# SUCNR1 (Succinate receptor 1), Homo sapiens [Q9BXA5]

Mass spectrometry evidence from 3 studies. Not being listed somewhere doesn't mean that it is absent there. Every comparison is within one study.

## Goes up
- term vs second trimester gestation — extracellular vesicles isolated from human amniotic fluid — quantified only in Term (n=6)
- 14 days on 2D polystyrene vs day 0 — CD34-positive hematopoietic stem cells from mobilized peripheral blood of healthy donors, expanded in vitro — 3.4-fold (n=4)
- 14 days on 3D PDMS scaffolds vs day 0 — CD34-positive hematopoietic stem cells from mobilized peripheral blood of healthy donors, expanded in vitro — 3.6-fold (n=4)

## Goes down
- Plasmax vs DMEM culture medium — human CRL-1620 brain cancer cells — quantified only in DMEM (n=3)